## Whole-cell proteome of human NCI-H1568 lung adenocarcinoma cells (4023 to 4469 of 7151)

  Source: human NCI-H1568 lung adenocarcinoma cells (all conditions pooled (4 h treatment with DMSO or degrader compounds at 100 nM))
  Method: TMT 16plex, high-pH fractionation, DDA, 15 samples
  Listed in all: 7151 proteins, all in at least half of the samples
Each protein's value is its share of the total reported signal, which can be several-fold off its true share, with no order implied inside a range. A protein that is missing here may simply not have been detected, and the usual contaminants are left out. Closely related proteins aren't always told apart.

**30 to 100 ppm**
symbol	protein_name
ABHD17B	Alpha/beta hydrolase domain-containing protein 17B
ABTB2	Ankyrin repeat and BTB/POZ domain-containing protein 2
ACTR5	Actin-related protein 5
ADAP1	Arf-GAP with dual PH domain-containing protein 1
ADCY6	Adenylate cyclase type 6
ADD2	Beta-adducin
ADD3	Gamma-adducin
ADGRG1	Adhesion G-protein coupled receptor G1
ADO	2-aminoethanethiol dioxygenase
AFAP1	Actin filament-associated protein 1
AGO1	Protein argonaute-1
AGO3	Protein argonaute-3
AGPAT3	1-acyl-sn-glycerol-3-phosphate acyltransferase gamma
AK6	Adenylate kinase isoenzyme 6
AKT2	RAC-beta serine/threonine-protein kinase
ALDH1B1	Aldehyde dehydrogenase X, mitochondrial
ALDH4A1	Delta-1-pyrroline-5-carboxylate dehydrogenase, mitochondrial
ALG1	Chitobiosyldiphosphodolichol beta-mannosyltransferase
ALG11	GDP-Man:Man(3)GlcNAc(2)-PP-Dol alpha-1,2-mannosyltransferase
ANAPC2	Anaphase-promoting complex subunit 2
AP1G2	AP-1 complex subunit gamma-like 2
AP2S1	AP-2 complex subunit sigma
AP5Z1	AP-5 complex subunit zeta-1
ARB2A	Cotranscriptional regulator ARB2A
ARIH2	E3 ubiquitin-protein ligase ARIH2
ARL3	ADP-ribosylation factor-like protein 3
ARPP19	cAMP-regulated phosphoprotein 19
ARRDC1	Arrestin domain-containing protein 1
ATAD3B	ATPase family AAA domain-containing protein 3B
ATG3	Ubiquitin-like-conjugating enzyme ATG3
ATG5	Autophagy protein 5
ATP13A2	Polyamine-transporting ATPase 13A2
ATP5IF1	ATPase inhibitor, mitochondrial
ATXN3	Ataxin-3
AUH	Methylglutaconyl-CoA hydratase, mitochondrial
AURKB	Aurora kinase B
B3GALT6	Beta-1,3-galactosyltransferase 6
B3GAT3	Galactosylgalactosylxylosylprotein 3-beta-glucuronosyltransferase 3
B4GALT1	Beta-1,4-galactosyltransferase 1
BACH1	Transcription regulator protein BACH1
BCKDHA	2-oxoisovalerate dehydrogenase subunit alpha, mitochondrial
BCL10	B-cell lymphoma/leukemia 10
BECN1	Beclin-1
BIN3	Bridging integrator 3
BLOC1S1	Biogenesis of lysosome-related organelles complex 1 subunit 1
BRAP	BRCA1-associated protein
BRF1	Transcription factor IIIB 90 kDa subunit
C11orf68	UPF0696 protein C11orf68
C1GALT1	Glycoprotein-N-acetylgalactosamine 3-beta-galactosyltransferase 1
C1GALT1C1	C1GALT1-specific chaperone 1
C1orf122	Uncharacterized protein C1orf122
C8orf33	UPF0488 protein C8orf33
CALCOCO2	Calcium-binding and coiled-coil domain-containing protein 2
CASC3	Protein CASC3
CASP8AP2	CASP8-associated protein 2
CBR3	Carbonyl reductase [NADPH] 3
CCDC117	Coiled-coil domain-containing protein 117
CCDC186	Coiled-coil domain-containing protein 186
CCDC59	Thyroid transcription factor 1-associated protein 26
CCNYL1	Cyclin-Y-like protein 1
CD151	CD151 antigen
CENPF	Centromere protein F
CGAS	Cyclic GMP-AMP synthase
CHLSN	Protein cholesin
CHMP3	Charged multivesicular body protein 3
CIB1	Calcium and integrin-binding protein 1
CKAP2L	Cytoskeleton-associated protein 2-like
CLP1	Polyribonucleotide 5'-hydroxyl-kinase Clp1
CLPP	ATP-dependent Clp protease proteolytic subunit, mitochondrial
CNOT4	CCR4-NOT transcription complex subunit 4
CNTRL	Centriolin
COL1A1	Collagen alpha-1(I) chain
COMMD5	COMM domain-containing protein 5
COMMD7	COMM domain-containing protein 7
COMTD1	Catechol O-methyltransferase domain-containing protein 1
COQ8B	Atypical kinase COQ8B, mitochondrial
COX15	Heme A synthase COX15
COX5A	Cytochrome c oxidase subunit 5A, mitochondrial
COX6B1	Cytochrome c oxidase subunit 6B1
COX7A2	Cytochrome c oxidase subunit 7A2, mitochondrial
CPOX	Oxygen-dependent coproporphyrinogen-III oxidase, mitochondrial
CRACDL	CRACD-like protein
CREB1	Cyclic AMP-responsive element-binding protein 1
CTH	Cystathionine gamma-lyase
CXADR	Coxsackievirus and adenovirus receptor
DAPK3	Death-associated protein kinase 3
DDAH2	Putative hydrolase DDAH2
DDHD2	Triacylglycerol hydrolase DDHD2
DHCR24	Delta(24)-sterol reductase
DHODH	Dihydroorotate dehydrogenase (quinone), mitochondrial
DHRS1	Dehydrogenase/reductase SDR family member 1
DHX40	Probable ATP-dependent RNA helicase DHX40
DIP2A	Disco-interacting protein 2 homolog A
DMAC2L	ATP synthase subunit s, mitochondrial
DNAJC15	DnaJ homolog subfamily C member 15
DNAJC17	DnaJ homolog subfamily C member 17
DNAJC19	Mitochondrial import inner membrane translocase subunit TIM14
DNAJC25	DnaJ homolog subfamily C member 25
DOCK9	Dedicator of cytokinesis protein 9
DR1	Protein Dr1
DTD1	D-aminoacyl-tRNA deacylase 1
DTNBP1	Dysbindin
DYM	Dymeclin
DYNLRB1	Dynein light chain roadblock-type 1
EDRF1	Erythroid differentiation-related factor 1
EFNA1	Ephrin-A1
ELF1	ETS-related transcription factor Elf-1
EMC8	ER membrane protein complex subunit 8
ENOSF1	Mitochondrial enolase superfamily member 1
EPN2	Epsin-2
ERCC4	DNA repair endonuclease XPF
EXOSC4	Exosome complex component RRP41
F3	Tissue factor
F8A1	40-kDa huntingtin-associated protein
FADS1	Acyl-CoA (8-3)-desaturase
FAIM	Fas apoptotic inhibitory molecule 1
FAM83A	Protein FAM83A
FAM98C	Protein FAM98C
FAU	Ubiquitin-like FUBI-ribosomal protein eS30 fusion protein
FBXO7	F-box only protein 7
FN3KRP	Ketosamine-3-kinase
FOXRED1	FAD-dependent oxidoreductase domain-containing protein 1
FRG1	Protein FRG1
FRMD4A	FERM domain-containing protein 4A
FUNDC2	FUN14 domain-containing protein 2
GCA	Grancalcin
GDAP1	Ganglioside-induced differentiation-associated protein 1
GGA3	ADP-ribosylation factor-binding protein GGA3
GHITM	Growth hormone-inducible transmembrane protein
GJB3	Gap junction beta-3 protein
GLDC	Glycine dehydrogenase (decarboxylating), mitochondrial
GMIP	GEM-interacting protein
GMPR2	GMP reductase 2
GOSR1	Golgi SNAP receptor complex member 1
GPX8	Probable glutathione peroxidase 8
GSE1	Genetic suppressor element 1
GSK3A	Glycogen synthase kinase-3 alpha
GSTZ1	maleylacetoacetate isomerase
GTF2A2	Transcription initiation factor IIA subunit 2
H2AZ2/H2AZ1	Histone H2A.V
H3-7	Histone H3-7
HARS2	Histidine--tRNA ligase, mitochondrial
HAX1	HCLS1-associated protein X-1
HDAC6	Protein deacetylase HDAC6
HELZ	Probable helicase with zinc finger domain
HIF1AN	Hypoxia-inducible factor 1-alpha inhibitor
HIRIP3	HIRA-interacting protein 3
HOMER1	Homer protein homolog 1
HPS6	BLOC-2 complex member HPS6
HSDL1	Inactive hydroxysteroid dehydrogenase-like protein 1
IDI1	Isopentenyl-diphosphate Delta-isomerase 1
IFT27	Intraflagellar transport protein 27 homolog
IGBP1	Immunoglobulin-binding protein 1
IMP4	U3 small nucleolar ribonucleoprotein protein IMP4
IMPACT	Protein IMPACT
INTS5	Integrator complex subunit 5
ISCA1	Iron-sulfur cluster assembly 1 homolog, mitochondrial
ISG15	Ubiquitin-like protein ISG15
ISG20L2	Interferon-stimulated 20 kDa exonuclease-like 2
ISOC2	Isochorismatase domain-containing protein 2
ITM2B	Integral membrane protein 2B
ITPRIPL2	Inositol 1,4,5-trisphosphate receptor-interacting protein-like 2
KAT7	Histone acetyltransferase KAT7
KCTD10	BTB/POZ domain-containing adapter for CUL3-mediated RhoA degradation protein 3
KCTD3	BTB/POZ domain-containing protein KCTD3
KEAP1	Kelch-like ECH-associated protein 1
KIFAP3	Kinesin-associated protein 3
KLF5	Krueppel-like factor 5
KTI12	Protein KTI12 homolog
KYNU	Kynureninase
LAMTOR3	Ragulator complex protein LAMTOR3
LARP4B	La-related protein 4B
LENG8	Leukocyte receptor cluster member 8
LHPP	Phospholysine phosphohistidine inorganic pyrophosphate phosphatase
LMCD1	LIM and cysteine-rich domains protein 1
LPGAT1	Acyl-CoA:lysophosphatidylglycerol acyltransferase 1
LRRC8D	Volume-regulated anion channel subunit LRRC8D
LSM12	Protein LSM12
LSM8	U6 snRNA-associated Sm-like protein LSm8
MAN2C1	Alpha-mannosidase 2C1
MAP2	Microtubule-associated protein 2
MAP3K2	Mitogen-activated protein kinase kinase kinase 2
MAPK4	Mitogen-activated protein kinase 4
MAPKAPK3	MAP kinase-activated protein kinase 3
MARVELD2	MARVEL domain-containing protein 2
MBD3	Methyl-CpG-binding domain protein 3
MBOAT2	Membrane-bound glycerophospholipid O-acyltransferase 2
MCM10	Protein MCM10 homolog
MCU	Calcium uniporter protein, mitochondrial
MED20	Mediator of RNA polymerase II transcription subunit 20
MED27	Mediator of RNA polymerase II transcription subunit 27
MED6	Mediator of RNA polymerase II transcription subunit 6
MEF2D	Myocyte-specific enhancer factor 2D
MEN1	Menin
METTL2B	tRNA N(3)-cytidine methyltransferase METTL2B
MGAT2	Alpha-1,6-mannosyl-glycoprotein 2-beta-N-acetylglucosaminyltransferase
MGLL	Monoglyceride lipase
MGME1	Mitochondrial genome maintenance exonuclease 1
MICU1	Calcium uptake protein 1, mitochondrial
MIER1	Mesoderm induction early response protein 1
MLST8	Target of rapamycin complex subunit LST8
MPHOSPH6	M-phase phosphoprotein 6
MRPL17	Large ribosomal subunit protein bL17m
MRPL30	Large ribosomal subunit protein uL30m
MRPL58	Large ribosomal subunit protein mL62
MRPL9	Large ribosomal subunit protein bL9m
MRPS34	Small ribosomal subunit protein mS34
MRPS6	Small ribosomal subunit protein bS6m
MRRF	Ribosome-recycling factor, mitochondrial
MTO1	5-taurinomethyluridine-[tRNA] synthase subunit MTO1, mitochondrial
MTPN	Myotrophin
MUC1	Mucin-1
MVB12A	Multivesicular body subunit 12A
MYEF2	Myelin expression factor 2
MYL6B	Myosin light chain 6B
MYORG	Myogenesis-regulating glycosidase
NAA40	N-alpha-acetyltransferase 40
NAB2	NGFI-A-binding protein 2
NADK2	NAD kinase 2, mitochondrial
NARS2	Asparaginyl-tRNA synthetase
NCBP2	Nuclear cap-binding protein subunit 2
NCK2	Cytoplasmic protein NCK2
NDUFA12	NADH dehydrogenase [ubiquinone] 1 alpha subcomplex subunit 12
NDUFA6	NADH dehydrogenase [ubiquinone] 1 alpha subcomplex subunit 6
NDUFAF3	NADH dehydrogenase [ubiquinone] 1 alpha subcomplex assembly factor 3
NDUFAF4	NADH dehydrogenase [ubiquinone] 1 alpha subcomplex assembly factor 4
NDUFB11	NADH dehydrogenase [ubiquinone] 1 beta subcomplex subunit 11, mitochondrial
NDUFB3	NADH dehydrogenase [ubiquinone] 1 beta subcomplex subunit 3
NDUFB9	NADH dehydrogenase [ubiquinone] 1 beta subcomplex subunit 9
NECAP1	Adaptin ear-binding coat-associated protein 1
NEMP1	Nuclear envelope integral membrane protein 1
NFRKB	Nuclear factor related to kappa-B-binding protein
NHEJ1	Non-homologous end-joining factor 1
NHSL1	NHS-like protein 1
NIBAN1	Protein Niban 1
NKTR	NK-tumor recognition protein
NOP10	H/ACA ribonucleoprotein complex subunit 3
NTMT1	N-terminal Xaa-Pro-Lys N-methyltransferase 1
NUBP1	Cytosolic Fe-S cluster assembly factor NUBP1
NUDT2	Bis(5'-nucleosyl)-tetraphosphatase [asymmetrical]
NUDT9	ADP-ribose pyrophosphatase, mitochondrial
OCIAD2	OCIA domain-containing protein 2
OPA3	Optic atrophy 3 protein
OPTN	Optineurin
ORC6	Origin recognition complex subunit 6
PAAF1	Proteasomal ATPase-associated factor 1
PARP12	Protein mono-ADP-ribosyltransferase PARP12
PARS2	Probable proline--tRNA ligase, mitochondrial
PBK	Lymphokine-activated killer T-cell-originated protein kinase
PDP1	[Pyruvate dehydrogenase [acetyl-transferring]]-phosphatase 1, mitochondrial
PEG10	Retrotransposon-derived protein PEG10
PHAX	Phosphorylated adapter RNA export protein
PHC2	Polyhomeotic-like protein 2
PHF10	PHD finger protein 10
PHF2	Lysine-specific demethylase PHF2
PHF23	PHD finger protein 23
PHYH	Phytanoyl-CoA dioxygenase, peroxisomal
PIGK	GPI-anchor transamidase
PIK3CA	Phosphatidylinositol 4,5-bisphosphate 3-kinase catalytic subunit alpha isoform
PIKFYVE	1-phosphatidylinositol 3-phosphate 5-kinase
PKN1	Serine/threonine-protein kinase N1
PLPBP	Pyridoxal phosphate homeostasis protein
PNISR	Arginine/serine-rich protein PNISR
PNPLA6	Patatin-like phospholipase domain-containing protein 6
PODXL	Podocalyxin
POLE3	DNA polymerase epsilon subunit 3
POLR2D	DNA-directed RNA polymerase II subunit RPB4
POLR3D	DNA-directed RNA polymerase III subunit RPC4
POSTN	Periostin
PPM1L	Protein phosphatase 1L
PPP2R3A	Serine/threonine-protein phosphatase 2A regulatory subunit B'' subunit alpha
PPP2R5A	Serine/threonine-protein phosphatase 2A 56 kDa regulatory subunit alpha isoform
PRAG1	Inactive tyrosine-protein kinase PRAG1
PRKACA	cAMP-dependent protein kinase catalytic subunit alpha
PRKRIP1	PRKR-interacting protein 1
PRPF38A	Pre-mRNA-splicing factor 38A
PSTPIP2	Proline-serine-threonine phosphatase-interacting protein 2
PTBP3	Polypyrimidine tract-binding protein 3
PTDSS1	Phosphatidylserine synthase 1
PTGES	Prostaglandin E synthase
PTP4A2	Protein tyrosine phosphatase type IVA 2
PTPMT1	Phosphatidylglycerophosphatase and protein-tyrosine phosphatase 1
PTPRE	Receptor-type tyrosine-protein phosphatase epsilon
PUM2	Pumilio homolog 2
PXDC1	PX domain-containing protein 1
PXMP2	Peroxisomal membrane protein 2
PYCR3	Pyrroline-5-carboxylate reductase 3
RAB11FIP5	Rab11 family-interacting protein 5
RAB32	Ras-related protein Rab-32
RAB34	Ras-related protein Rab-34
RAB5B	Ras-related protein Rab-5B
RABGAP1L	Rab GTPase-activating protein 1-like
RAD54L2	Helicase ARIP4
RBKS	Ribokinase
RBL1	Retinoblastoma-like protein 1
RBM15B	Putative RNA-binding protein 15B
RBMS2	RNA-binding motif, single-stranded-interacting protein 2
RBPJ	Recombining binding protein suppressor of hairless
RELL1	RELT-like protein 1
RETSAT	All-trans-retinol 13,14-reductase
RFK	Riboflavin kinase
RGS10	Regulator of G-protein signaling 10
RHOG	Rho-related GTP-binding protein RhoG
RHOT1	Mitochondrial Rho GTPase 1
RICTOR	Rapamycin-insensitive companion of mTOR
RNF113A	E3 ubiquitin-protein ligase RNF113A
RNF121/RNF175	E3 ubiquitin ligase RNF121
RNF14	E3 ubiquitin-protein ligase RNF14
RNF31	E3 ubiquitin-protein ligase RNF31
ROBO1	Roundabout homolog 1
RPL37	Large ribosomal subunit protein eL37
RPP40	Ribonuclease P protein subunit p40
RPS19BP1	Active regulator of SIRT1
RPS6KB2	Ribosomal protein S6 kinase beta-2
RSBN1L	Lysine-specific demethylase RSBN1L
RUFY2	RUN and FYVE domain-containing protein 2
RXRA/RXRG	Retinoic acid receptor RXR-alpha
RYBP	RING1 and YY1-binding protein
SAP30	Histone deacetylase complex subunit SAP30
SARG	Specifically androgen-regulated gene protein
SARS2	Serine--tRNA ligase, mitochondrial
SAV1	Protein salvador homolog 1
SBF1	Myotubularin-related protein 5
SBF2	Myotubularin-related protein 13
SCAMP1	Secretory carrier-associated membrane protein 1
SCFD2	Sec1 family domain-containing protein 2
SDCBP	Syntenin-1
SDCBP2	Syntenin-2
SEC61B	Protein transport protein Sec61 subunit beta
SELENOF	Selenoprotein F
SEMA3C	Semaphorin-3C
SEMA4C	Semaphorin-4C
SEPSECS	O-phosphoseryl-tRNA(Sec) selenium transferase
SEPTIN6	Septin-6
SESTD1	SEC14 domain and spectrin repeat-containing protein 1
SETD1A	Histone-lysine N-methyltransferase SETD1A
SF3B5	Splicing factor 3B subunit 5
SH3BP1/BARGIN	SH3 domain-binding protein 1
SHCBP1	SHC SH2 domain-binding protein 1
SIAE	Sialate O-acetylesterase
SIPA1L1	Signal-induced proliferation-associated 1-like protein 1
SLC25A32	Solute carrier family 25 member 32
SLC26A2	Sulfate transporter
SLC39A4	Zinc transporter ZIP4
SLC5A3	Sodium/myo-inositol cotransporter
SLC5A6	Sodium-dependent multivitamin transporter
SLX9	Ribosome biogenesis protein SLX9 homolog
SMAP2	Stromal membrane-associated protein 2
SMG9	Nonsense-mediated mRNA decay factor SMG9
SMN1	Survival motor neuron protein
SMOC1	SPARC-related modular calcium-binding protein 1
SNIP1	Smad nuclear-interacting protein 1
SNRPG/SNRPGP15	Small nuclear ribonucleoprotein G
SNUPN	Snurportin-1
SNX14	Sorting nexin-14
SNX15	Sorting nexin-15
SNX29	Sorting nexin-29
SNX33	Sorting nexin-33
SORT1	Sortilin
SPOUT1	28S rRNA (uridine-N(3))-methyltransferase
SRC	Proto-oncogene tyrosine-protein kinase Src
SRXN1	Sulfiredoxin-1
SSH3	Protein phosphatase Slingshot homolog 3
SSNA1	Microtubule nucleation factor SSNA1
ST3GAL1	CMP-N-acetylneuraminate-beta-galactosamide-alpha-2,3-sialyltransferase 1
ST3GAL4	CMP-N-acetylneuraminate-beta-galactosamide-alpha-2,3-sialyltransferase 4
STARD10	START domain-containing protein 10
STBD1	Starch-binding domain-containing protein 1
STEEP1	STING ER exit protein
STK38L	Serine/threonine-protein kinase 38-like
STK39	STE20/SPS1-related proline-alanine-rich protein kinase
STX16	Syntaxin-16
STX3	Syntaxin-3
SUDS3	Sin3 histone deacetylase corepressor complex component SDS3
SUPT4H1	Transcription elongation factor SPT4
SYTL2	Synaptotagmin-like protein 2
SYVN1	E3 ubiquitin-protein ligase synoviolin
SZRD1	SUZ RNA-binding domain-containing
TAF1/TAF1L	Transcription initiation factor TFIID subunit 1
TAF4	Transcription initiation factor TFIID subunit 4
TAF7	Transcription initiation factor TFIID subunit 7
TBC1D24	TBC1 domain family member 24
TBPL1	TATA box-binding protein-like 1
TCAF1	TRPM8 channel-associated factor 1
TCAF2	TRPM8 channel-associated factor 2
TFB2M	Dimethyladenosine transferase 2, mitochondrial
TGFBR1	TGF-beta receptor type-1
TGFBRAP1	Transforming growth factor-beta receptor-associated protein 1
THOC7	THO complex subunit 7
TIA1	Cytotoxic granule associated RNA binding protein TIA1
TIMM10	Mitochondrial import inner membrane translocase subunit Tim10
TIMM17B	Mitochondrial import inner membrane translocase subunit Tim17-B
TMED1	Transmembrane emp24 domain-containing protein 1
TMED8	Protein TMED8
TMEM131	Transmembrane protein 131
TMEM181	Transmembrane protein 181
TMEM63A	Mechanosensitive cation channel TMEM63A
TMEM68	DGAT1/2-independent enzyme synthesizing storage lipids
TMEM87B	Transmembrane protein 87B
TNFAIP8	Tumor necrosis factor alpha-induced protein 8
TNRC18	Trinucleotide repeat-containing gene 18 protein
TOM1	Target of Myb1 membrane trafficking protein
TOP3A	DNA topoisomerase 3-alpha
TPCN1	Two pore channel protein 1
TRADD	Tumor necrosis factor receptor type 1-associated DEATH domain protein
TRAM1	Translocating chain-associated membrane protein 1
TRAPPC12	Trafficking protein particle complex subunit 12
TRAPPC8	Trafficking protein particle complex subunit 8
TRIM24	Transcription intermediary factor 1-alpha
TRMT11	tRNA (guanine(10)-N(2))-methyltransferase TRMT11
TSPYL1	Testis-specific Y-encoded-like protein 1
TTC13	Tetratricopeptide repeat protein 13
TTC9	Tetratricopeptide repeat protein 9A
TUBGCP4	Gamma-tubulin complex component 4
TXNRD2	Thioredoxin reductase 2, mitochondrial
UBE2F	NEDD8-conjugating enzyme UBE2F
UBE2G1	Ubiquitin-conjugating enzyme E2 G1
UBE2J1	Ubiquitin-conjugating enzyme E2 J1
UBE3B	Ubiquitin-protein ligase E3B
UBQLN2	Ubiquilin-2
UBXN6	UBX domain-containing protein 6
UHRF2	E3 ubiquitin-protein ligase UHRF2
UNC119B	Protein unc-119 homolog B
USP22	Ubiquitin carboxyl-terminal hydrolase 22
VPS13B	Intermembrane lipid transfer protein VPS13B
VPS35L	VPS35 endosomal protein-sorting factor-like
WASHC3	WASH complex subunit 3
WDR48	WD repeat-containing protein 48
WDR59	GATOR2 complex protein WDR59
WDR73	Integrator complex assembly factor WDR73
WDR76	WD repeat-containing protein 76
WWC3	Protein WWC3
WWP1	NEDD4-like E3 ubiquitin-protein ligase WWP1
WWP2	NEDD4-like E3 ubiquitin-protein ligase WWP2
XYLB	Xylulose kinase
YOD1	Ubiquitin thioesterase OTU1
ZC3HAV1L	Zinc finger CCCH-type antiviral protein 1-like
ZCCHC17	Zinc finger CCHC domain-containing protein 17
ZCCHC9	Zinc finger CCHC domain-containing protein 9
ZFAND1	AN1-type zinc finger protein 1
ZGPAT	Zinc finger CCCH-type with G patch domain-containing protein
ZMIZ2	Zinc finger MIZ domain-containing protein 2
ZMYM3	Zinc finger MYM-type protein 3
ZNF106	Zinc finger protein 106
ZNF451	E3 SUMO-protein ligase ZNF451
ZNF644	Zinc finger protein 644
ZNF830	Zinc finger protein 830